CNAG_05256 (Catalase), Cryptococcus neoformans

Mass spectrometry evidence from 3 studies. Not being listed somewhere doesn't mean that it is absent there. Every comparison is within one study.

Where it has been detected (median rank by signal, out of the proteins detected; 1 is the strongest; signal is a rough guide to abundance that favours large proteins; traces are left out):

cultured cells [no. 1200 of 2700 (1 study)]

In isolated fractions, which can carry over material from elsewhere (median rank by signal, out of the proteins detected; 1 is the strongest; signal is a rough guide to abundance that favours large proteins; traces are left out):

cultured cells, cytoplasm [no. 14 of 820 (1 study)]

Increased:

DMEM at 37°C and 5% CO2 vs YPD at 30°C, wild type — Cryptococcus neoformans KN99 cells — 1.6x (n=4)
latent isolate UgCl223 vs reference strain KN99α — Cryptococcus neoformans serotype A strains cultured in YPD broth — 4.8x (n=4)
hypervirulent isolate UgCl422 vs reference strain KN99α — Cryptococcus neoformans serotype A strains cultured in YPD broth — 13x (n=4)